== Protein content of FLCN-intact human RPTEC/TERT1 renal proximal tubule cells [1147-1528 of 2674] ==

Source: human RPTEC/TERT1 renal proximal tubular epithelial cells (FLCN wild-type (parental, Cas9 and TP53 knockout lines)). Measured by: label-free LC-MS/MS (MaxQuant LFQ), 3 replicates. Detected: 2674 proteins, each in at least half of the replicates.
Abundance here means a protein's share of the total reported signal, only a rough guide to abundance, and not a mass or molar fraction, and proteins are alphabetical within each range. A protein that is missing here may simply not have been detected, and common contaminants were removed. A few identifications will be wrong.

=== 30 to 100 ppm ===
* ABCF1 (ATP-binding cassette sub-family F member 1)
* ABI1 (Abl interactor 1)
* ACAA1 (3-ketoacyl-CoA thiolase, peroxisomal)
* ACADM (Medium-chain specific acyl-CoA dehydrogenase, mitochondrial)
* ACBD3 (Golgi resident protein GCP60)
* ACSL3 (Fatty acid CoA ligase Acsl3)
* ADAM10 (Disintegrin and metalloproteinase domain-containing protein 10)
* ADAR (Double-stranded RNA-specific adenosine deaminase)
* ADD1 (Alpha-adducin)
* ADPRS (ADP-ribosylhydrolase ARH3)
* AGFG1 (Arf-GAP domain and FG repeat-containing protein 1)
* AGRN (Agrin)
* AK1 (Adenylate kinase isoenzyme 1)
* ALDOC (Fructose-bisphosphate aldolase C)
* ANLN (Anillin)
* ANP32E (Acidic leucine-rich nuclear phosphoprotein 32 family member E)
* AP1B1 (AP-1 complex subunit beta-1)
* AP1G1 (AP-1 complex subunit gamma-1)
* AP2S1 (AP-2 complex subunit sigma)
* AP3B1/AP3B2 (AP-3 complex subunit beta-1)
* AP3D1 (AP-3 complex subunit delta-1)
* AP3M1/AP3M2 (AP-3 complex subunit mu-1)
* APOL2 (Apolipoprotein L2)
* APPL1 (DCC-interacting protein 13-alpha)
* ARF6 (ADP-ribosylation factor 6)
* ARFGAP1 (ADP-ribosylation factor GTPase-activating protein 1)
* ARFIP1 (Arfaptin-1)
* ARHGAP29 (Rho GTPase-activating protein 29)
* ARHGEF2 (Rho guanine nucleotide exchange factor 2)
* ARL3 (ADP-ribosylation factor-like protein 3)
* ARPC1A (Actin-related protein 2/3 complex subunit 1A)
* ARPC5L (Actin-related protein 2/3 complex subunit 5-like protein)
* ATL3 (Atlastin-3)
* ATP1B3 (Sodium/potassium-transporting ATPase subunit beta-3)
* ATP5MG (ATP synthase F(0) complex subunit g, mitochondrial)
* ATP6V1E1/ATP6V1E2 (V-type proton ATPase subunit E 1)
* ATP6V1G1/ATP6V1G2 (V-type proton ATPase subunit G 1)
* ATXN2L (Ataxin-2-like protein)
* B2M (Beta-2-microglobulin)
* BACC1 (BPTF-associated chromatin complex component 1)
* BAG6 (Large proline-rich protein BAG6)
* BAX (Apoptosis regulator BAX)
* BCAP31 (B-cell receptor-associated protein 31)
* BCCIP (BRCA2 and CDKN1A-interacting protein)
* BLMH (Bleomycin hydrolase)
* BOP1 (Ribosome biogenesis protein BOP1)
* BPNT1 (3'(2'),5'-bisphosphate nucleotidase 1)
* BRIX1 (Ribosome biogenesis protein BRX1 homolog)
* BZW2 (eIF5-mimic protein 1)
* CARHSP1 (Calcium-regulated heat-stable protein 1)
* CARM1 (Histone-arginine methyltransferase CARM1)
* CARS1 (Cysteine--tRNA ligase, cytoplasmic)
* CAV1/CAV3 (Caveolin-1)
* CCAR1 (Cell division cycle and apoptosis regulator protein 1)
* CDCP1 (CUB domain-containing protein 1)
* CDK6 (Cyclin-dependent kinase 6)
* CELF1/CELF2 (CUGBP Elav-like family member 1)
* CFL2 (Cofilin-2)
* CHCHD2/CHCHD2P9 (Coiled-coil-helix-coiled-coil-helix domain-containing protein 2)
* CHD4 (Chromodomain-helicase-DNA-binding protein 4)
* CHERP (Calcium homeostasis endoplasmic reticulum protein)
* CIAPIN1 (Anamorsin)
* CLIP1 (CAP-Gly domain-containing linker protein 1)
* CLNS1A (Methylosome subunit pICln)
* CLUH (Clustered mitochondria protein homolog)
* CNBP (CCHC-type zinc finger nucleic acid binding protein)
* CNOT1 (CCR4-NOT transcription complex subunit 1)
* COL4A2 (Collagen alpha-2(IV) chain)
* COLGALT1 (Procollagen galactosyltransferase 1)
* COMT (Catechol O-methyltransferase)
* COPS2 (COP9 signalosome complex subunit 2)
* COPS5 (COP9 signalosome complex subunit 5)
* COPS6 (COP9 signalosome complex subunit 6)
* COX17 (Cytochrome c oxidase copper chaperone)
* COX6A1 (Cytochrome c oxidase subunit 6A1, mitochondrial)
* COX6C (Cytochrome c oxidase subunit 6C)
* CPD (Carboxypeptidase D)
* CPPED1 (Serine/threonine-protein phosphatase CPPED1)
* CPVL (Probable serine carboxypeptidase CPVL)
* CRKL (Crk-like protein)
* CSRP2 (Cysteine and glycine-rich protein 2)
* CTBP1 (C-terminal-binding protein 1)
* CTSA (Lysosomal protective protein)
* CUTA (Protein CutA)
* CYCS (Cytochrome c)
* CZIB (CXXC motif containing zinc binding protein)
* DCBLD2 (Discoidin, CUB and LCCL domain-containing protein 2)
* DCDC2 (Doublecortin domain-containing protein 2)
* DCTD (Deoxycytidylate deaminase)
* DDX18 (ATP-dependent RNA helicase DDX18)
* DDX23 (Probable ATP-dependent RNA helicase DDX23)
* DDX39A (ATP-dependent RNA helicase DDX39A)
* DECR1 (2,4-dienoyl-CoA reductase [(3E)-enoyl-CoA-producing], mitochondrial)
* DFFA (DNA fragmentation factor subunit alpha)
* DHFR/DHFR2 (Dihydrofolate reductase)
* DIABLO (Diablo IAP-binding mitochondrial protein)
* DKC1 (H/ACA ribonucleoprotein complex subunit DKC1)
* DNAJA2 (DnaJ homolog subfamily A member 2)
* DNAJB1 (DnaJ homolog subfamily B member 1)
* DNAJC3 (DnaJ homolog subfamily C member 3)
* DNAJC7 (DnaJ homolog subfamily C member 7)
* DNAJC8 (DnaJ homolog subfamily C member 8)
* DNAJC9 (DnaJ homolog subfamily C member 9)
* DNMT1 (DNA (cytosine-5)-methyltransferase 1)
* DNPEP (Aspartyl aminopeptidase)
* DNPH1 (5-hydroxymethyl-dUMP N-hydrolase)
* DOCK7/DOCK8/DOCK6 (Dedicator of cytokinesis protein 7)
* DPP7 (Dipeptidyl peptidase 2)
* DYNC1LI2 (Cytoplasmic dynein 1 light intermediate chain 2)
* EDC4 (Enhancer of mRNA-decapping protein 4)
* EEF1E1 (Eukaryotic translation elongation factor 1 epsilon-1)
* EMG1 (Ribosomal RNA small subunit methyltransferase NEP1)
* ENSA (Alpha-endosulfine)
* EPS8 (Epidermal growth factor receptor kinase substrate 8)
* ERAP2 (Endoplasmic reticulum aminopeptidase 2)
* ERGIC1 (Endoplasmic reticulum-Golgi intermediate compartment protein 1)
* ERLIN1 (Erlin-1)
* EXOSC7 (Exosome complex component RRP42)
* FAH (Fumarylacetoacetase)
* FAHD1 (Oxaloacetate tautomerase FAHD1, mitochondrial)
* FAM50A/FAM50B (Protein FAM50A)
* FAM98B (Protein FAM98B)
* FARSA (Phenylalanine--tRNA ligase alpha subunit)
* FKBP2 (Peptidyl-prolyl cis-trans isomerase FKBP2)
* FLNC (Filamin-C)
* FTSJ3 (pre-rRNA 2'-O-ribose RNA methyltransferase FTSJ3)
* GBF1 (Golgi-specific brefeldin A-resistance guanine nucleotide exchange factor 1)
* GFUS (GDP-L-fucose synthase)
* GGH (Gamma-glutamyl hydrolase)
* GIPC1/GIPC3 (PDZ domain-containing protein GIPC1)
* GLB1 (Beta-galactosidase)
* GLDC (Glycine dehydrogenase (decarboxylating), mitochondrial)
* GLG1 (Golgi apparatus protein 1)
* GMPPB (Mannose-1-phosphate guanylyltransferase catalytic subunit beta)
* GNG12 (Guanine nucleotide-binding protein G(I)/G(S)/G(O) subunit gamma-12)
* GNL3 (Guanine nucleotide-binding protein-like 3)
* GNPNAT1 (Glucosamine 6-phosphate N-acetyltransferase)
* GNS (N-acetylglucosamine-6-sulfatase)
* GRB2 (Growth factor receptor-bound protein 2)
* GSDME (Gasdermin-E)
* GTF2F1 (General transcription factor IIF subunit 1)
* HAT1 (Histone acetyltransferase type B catalytic subunit)
* HCFC1 (Host cell factor 1)
* HDAC2 (Histone deacetylase 2)
* HDGFL2 (Hepatoma-derived growth factor-related protein 2)
* HECTD1 (E3 ubiquitin-protein ligase HECTD1)
* HEXA (Beta-hexosaminidase subunit alpha)
* HGS (Hepatocyte growth factor-regulated tyrosine kinase substrate)
* HKDC1 (Hexokinase HKDC1)
* HMGA2 (High mobility group protein HMGI-C)
* HP1BP3 (Heterochromatin protein 1-binding protein 3)
* IGFBP7 (Insulin-like growth factor-binding protein 7)
* IMPA1 (Inositol monophosphatase 1)
* INF2 (Inverted formin-2)
* IPO4 (Importin-4)
* IST1 (IST1 homolog)
* ITGA2 (Integrin alpha-2)
* ITPR3/ITPR1 (Inositol 1,4,5-trisphosphate-gated calcium channel ITPR3)
* KPNA3 (Importin subunit alpha-4)
* KPNA6/KPNA5 (Importin subunit alpha-7)
* KYAT3 (Kynurenine--oxoglutarate transaminase 3)
* LAD1 (Ladinin-1)
* LAMB3 (Laminin subunit beta-3)
* LANCL1 (Glutathione S-transferase LANCL1)
* LARP1/LARP1B (La-related protein 1)
* LMAN2 (Vesicular integral-membrane protein VIP36)
* LMCD1 (LIM and cysteine-rich domains protein 1)
* LSM2 (U6 snRNA-associated Sm-like protein LSm2)
* LSM6 (U6 snRNA-associated Sm-like protein LSm6)
* LUZP1 (Leucine zipper protein 1)
* LYPLA1 (Acyl-protein thioesterase 1)
* LYPLA2 (Acyl-protein thioesterase 2)
* M6PR (Cation-dependent mannose-6-phosphate receptor)
* MAP4K4 (Mitogen-activated protein kinase kinase kinase kinase 4)
* MAPK14 (Mitogen-activated protein kinase 14)
* MARCKSL1 (MARCKS-related protein)
* MCTS1 (Malignant T-cell-amplified sequence 1)
* ME2 (NAD-dependent malic enzyme, mitochondrial)
* MGST3 (Glutathione S-transferase 3, mitochondrial)
* MIX23 (Protein MIX23)
* MMS19 (MMS19 nucleotide excision repair protein homolog)
* MPST (3-mercaptopyruvate sulfurtransferase)
* MRE11 (Double-strand break repair protein MRE11)
* MRPS7 (Small ribosomal subunit protein uS7m)
* MRTO4 (mRNA turnover protein 4 homolog)
* MSH2 (DNA mismatch repair protein Msh2)
* MT-CO2 (Cytochrome c oxidase subunit 2)
* MTA2 (Metastasis-associated protein MTA2)
* MTHFD1L (Monofunctional C1-tetrahydrofolate synthase, mitochondrial)
* MTREX (Exosome RNA helicase MTR4)
* MYADM (Myeloid-associated differentiation marker)
* MYBBP1A (Myb-binding protein 1A)
* MYCBP (c-Myc-binding protein)
* MYEF2 (Myelin expression factor 2)
* MYG1 (MYG1 exonuclease)
* MYO6 (Unconventional myosin-VI)
* NAA10/NAA11 (N-alpha-acetyltransferase 10)
* NAA50 (N-alpha-acetyltransferase 50)
* NAGK (N-acetyl-D-glucosamine kinase)
* NAT10 (RNA cytidine acetyltransferase)
* NCAPD2/FKBP4 (Condensin complex subunit 1)
* NDUFA8 (NADH dehydrogenase [ubiquinone] 1 alpha subcomplex subunit 8)
* NDUFA9 (NADH dehydrogenase [ubiquinone] 1 alpha subcomplex subunit 9, mitochondrial)
* NDUFS3 (NADH dehydrogenase [ubiquinone] iron-sulfur protein 3, mitochondrial)
* NEXN (Nexilin)
* NFKB1 (Nuclear factor NF-kappa-B p105 subunit)
* NHP2 (H/ACA ribonucleoprotein complex subunit 2)
* NMT1 (Glycylpeptide N-tetradecanoyltransferase 1)
* NOLC1 (Nucleolar and coiled-body phosphoprotein 1)
* NOMO2/NOMO3/NOMO1 (BOS complex subunit NOMO2)
* NOP2 (28S rRNA (cytosine(4447)-C(5))-methyltransferase)
* NPC1 (NPC intracellular cholesterol transporter 1)
* NPLOC4 (Nuclear protein localization protein 4 homolog)
* NRDC (Nardilysin)
* NSF (Vesicle-fusing ATPase)
* NUCB1 (Nucleobindin-1)
* NUDCD1 (NudC domain-containing protein 1)
* NUP153 (Nuclear pore complex protein Nup153)
* NUP205 (Nuclear pore complex protein Nup205)
* NUP214 (Nuclear pore complex protein Nup214)
* NUP50 (Nuclear pore complex protein Nup50)
* NUP62 (Nuclear pore glycoprotein p62)
* NUP98 (Nuclear pore complex protein Nup98-Nup96)
* OPTN (Optineurin)
* OSBP/OSBP2 (Oxysterol-binding protein 1)
* OXCT1/OXCT2 (Succinyl-CoA:3-ketoacid coenzyme A transferase 1, mitochondrial)
* OXSR1 (Serine/threonine-protein kinase OSR1)
* P3H1 (Prolyl 3-hydroxylase 1)
* PABPN1/BCL2L2 (Polyadenylate-binding protein 2)
* PAIP1 (Polyadenylate-binding protein-interacting protein 1)
* PAPSS1 (Bifunctional 3'-phosphoadenosine 5'-phosphosulfate synthase 1)
* PAPSS2 (Bifunctional 3'-phosphoadenosine 5'-phosphosulfate synthase 2)
* PBDC1 (Protein PBDC1)
* PBK (Lymphokine-activated killer T-cell-originated protein kinase)
* PDCD10 (Programmed cell death protein 10)
* PES1 (Pescadillo homolog)
* PFDN1 (Prefoldin subunit 1)
* PGAM5 (Serine/threonine-protein phosphatase PGAM5, mitochondrial)
* PHF5A (PHD finger-like domain-containing protein 5A)
* PHGDH (D-3-phosphoglycerate dehydrogenase)
* PICALM/SNAP91 (Phosphatidylinositol-binding clathrin assembly protein)
* PIN4 (Peptidyl-prolyl cis-trans isomerase NIMA-interacting 4)
* PLAA (Phospholipase A-2-activating protein)
* PLRG1 (Pleiotropic regulator 1)
* PLXNB2/PLXND1 (Plexin-B2)
* PMPCA (Mitochondrial-processing peptidase subunit alpha)
* PNN (Pinin)
* PNPO (Pyridoxine-5'-phosphate oxidase)
* PNPT1 (Polyribonucleotide nucleotidyltransferase 1, mitochondrial)
* POFUT1 (GDP-fucose protein O-fucosyltransferase 1)
* POLR2B (DNA-directed RNA polymerase II subunit RPB2)
* PPAT (Amidophosphoribosyltransferase)
* PPID (Peptidyl-prolyl cis-trans isomerase D)
* PPME1 (Protein phosphatase methylesterase 1)
* PPP1R18 (Phostensin)
* PPP1R7 (Protein phosphatase 1 regulatory subunit 7)
* PPP2R2A/PPP2R2C/PPP2R2B (Serine/threonine-protein phosphatase 2A 55 kDa regulatory subunit B alpha isoform)
* PPP2R5D (Serine/threonine-protein phosphatase 2A 56 kDa regulatory subunit delta isoform)
* PPP3CA (Protein phosphatase 3 catalytic subunit alpha)
* PPP5C (Serine/threonine-protein phosphatase 5)
* PRKCA/PRKCB/PRKCG (Protein kinase C alpha type)
* PRPF31 (U4/U6 small nuclear ribonucleoprotein Prp31)
* PRPF4 (U4/U6 small nuclear ribonucleoprotein Prp4)
* PSIP1 (PC4 and SFRS1-interacting protein)
* PSMD9 (26S proteasome non-ATPase regulatory subunit 9)
* PTBP3 (Polypyrimidine tract-binding protein 3)
* PTPA (Serine/threonine-protein phosphatase 2A activator)
* PTPN1 (Tyrosine-protein phosphatase non-receptor type 1)
* PTPN11 (Tyrosine-protein phosphatase non-receptor type 11)
* PYCR1 (Pyrroline-5-carboxylate reductase 1, mitochondrial)
* QKI (KH domain-containing RNA-binding protein QKI)
* RAB21 (Ras-related protein Rab-21)
* RAD50 (DNA repair protein RAD50)
* RALB (Ras-related protein Ral-B)
* RBM12 (RNA-binding protein 12)
* RBPMS/RBPMS2 (RNA-binding protein with multiple splicing)
* RBX1 (E3 ubiquitin-protein ligase RBX1)
* RCN2 (Reticulocalbin-2)
* RELA (Transcription factor p65)
* RFC2 (Replication factor C subunit 2)
* RFC4 (Replication factor C subunit 4)
* RHEB (GTP-binding protein Rheb)
* RIC8A/RIC8B (Chaperone Ric-8A)
* RNASET2 (Ribonuclease T2)
* RO60 (RNA-binding protein RO60)
* ROCK2 (Rho-associated protein kinase 2)
* RPA2 (Replication protein A 32 kDa subunit)
* RPA3 (Replication protein A 14 kDa subunit)
* RPS27L (Ribosomal protein eS27-like)
* RRP1B (Ribosomal RNA processing protein 1 homolog B)
* RTN3 (Reticulon-3)
* RTRAF (RNA transcription, translation and transport factor protein)
* RUFY1/RUFY2 (RUN and FYVE domain-containing protein 1)
* S100A2 (Protein S100-A2)
* SARG (Specifically androgen-regulated gene protein)
* SART3 (Spliceosome associated factor 3, U4/U6 recycling protein)
* SCFD1 (Sec1 family domain-containing protein 1)
* SDF4 (45 kDa calcium-binding protein)
* SDHB (Succinate dehydrogenase [ubiquinone] iron-sulfur subunit, mitochondrial)
* SEC22B (Vesicle-trafficking protein SEC22b)
* SEC23IP (SEC23-interacting protein)
* SEC24D (Protein transport protein Sec24D)
* SEPTIN8 (Septin-8)
* SF3B5 (Splicing factor 3B subunit 5)
* SFXN1 (Sideroflexin-1)
* SFXN3 (Sideroflexin-3)
* SHMT1 (Serine hydroxymethyltransferase, cytosolic)
* SIRPA/SIRPB1 (Tyrosine-protein phosphatase non-receptor type substrate 1)
* SKIC8 (Superkiller complex protein 8)
* SLC16A3 (Monocarboxylate transporter 4)
* SLC25A11 (Mitochondrial 2-oxoglutarate/malate carrier protein)
* SLC3A2 (Amino acid transporter heavy chain SLC3A2)
* SMARCA5 (SWI/SNF-related matrix-associated actin-dependent regulator of chromatin subfamily A member 5)
* SNRPA (U1 small nuclear ribonucleoprotein A)
* SNRPE (Small nuclear ribonucleoprotein E)
* SNX2 (Sorting nexin-2)
* SON (Protein SON)
* SPR (Sepiapterin reductase)
* SRP68 (Signal recognition particle subunit SRP68)
* SRPK1/SRPK3 (SRSF protein kinase 1)
* SRRM1 (Serine/arginine repetitive matrix protein 1)
* SSR4 (Translocon-associated protein subunit delta)
* STAT6 (Signal transducer and activator of transcription 6)
* STOML2 (Stomatin-like protein 2, mitochondrial)
* STT3A (Dolichyl-diphosphooligosaccharide--protein glycosyltransferase subunit STT3A)
* STX7 (Syntaxin-7)
* SUCLA2 (Succinate--CoA ligase [ADP-forming] subunit beta, mitochondrial)
* SUCLG1 (Succinate--CoA ligase [ADP/GDP-forming] subunit alpha, mitochondrial)
* SUPT5H (Transcription elongation factor SPT5)
* SUPT6H (Transcription elongation factor SPT6)
* SVIL (Supervillin)
* SWAP70 (Switch-associated protein 70)
* SYAP1 (Synapse-associated protein 1)
* TAF15 (TATA-binding protein-associated factor 2N)
* TAPBP (Tapasin)
* TAX1BP3 (Tax1-binding protein 3)
* TBL1XR1 (F-box-like/WD repeat-containing protein TBL1XR1)
* TCERG1 (Transcription elongation regulator 1)
* TCOF1 (Treacle protein)
* THUMPD1 (THUMP domain-containing protein 1)
* TICAM2/TMED7 (TIR domain-containing adapter molecule 2)
* TIMM13 (Mitochondrial import inner membrane translocase subunit Tim13)
* TM9SF2 (Transmembrane 9 superfamily member 2)
* TM9SF3 (Transmembrane 9 superfamily member 3)
* TMED9 (Transmembrane emp24 domain-containing protein 9)
* TMEM165 (Putative divalent cation/proton antiporter TMEM165)
* TNS1 (Tensin-1)
* TOMM22 (Mitochondrial import receptor subunit TOM22 homolog)
* TOMM34 (Mitochondrial import receptor subunit TOM34)
* TOMM70 (Mitochondrial import receptor subunit TOM70)
* TOP2A (DNA topoisomerase 2-alpha)
* TOR1AIP1 (Torsin-1A-interacting protein 1)
* TP53BP1 (TP53-binding protein 1)
* TRAPPC3 (Trafficking protein particle complex subunit 3)
* TRIP13 (Pachytene checkpoint protein 2 homolog)
* TTC1 (Tetratricopeptide repeat protein 1)
* TTLL12 (Tubulin--tyrosine ligase-like protein 12)
* TUBG1/TUBG2 (Tubulin gamma-1 chain)
* TXNDC9 (Thioredoxin domain-containing protein 9)
* U2SURP (U2 snRNP-associated SURP motif-containing protein)
* UBE2C (Ubiquitin-conjugating enzyme E2 C)
* UBE2D3/UBE2D2 (Ubiquitin-conjugating enzyme E2 D3)
* UBE2K (Ubiquitin-conjugating enzyme E2 K)
* UBE2M (NEDD8-conjugating enzyme Ubc12)
* UBE2Z (Ubiquitin-conjugating enzyme E2 Z)
* UBQLN1 (Ubiquilin-1)
* UCHL5 (Ubiquitin carboxyl-terminal hydrolase isozyme L5)
* UFC1 (Ubiquitin-fold modifier-conjugating enzyme 1)
* UHRF1 (E3 ubiquitin-protein ligase UHRF1)
* UMPS (Uridine 5'-monophosphate synthase)
* UNC45A (Protein unc-45 homolog A)
* UROD (Uroporphyrinogen decarboxylase)
* USP7 (Ubiquitin carboxyl-terminal hydrolase 7)
* USP9X (Ubiquitin carboxyl-terminal hydrolase 9X)
* VAPA (Vesicle-associated membrane protein-associated protein A)
* VDAC3 (Non-selective voltage-gated ion channel VDAC3)
* VPS4B (Vacuolar protein sorting-associated protein 4B)
* VTA1 (Vacuolar protein sorting-associated protein VTA1 homolog)
* WASHC2A (WASH complex subunit 2A)
* WDR77 (Methylosome protein WDR77)
* YTHDF3 (YTH domain-containing family protein 3)
* ZC3HAV1 (Zinc finger CCCH-type antiviral protein 1)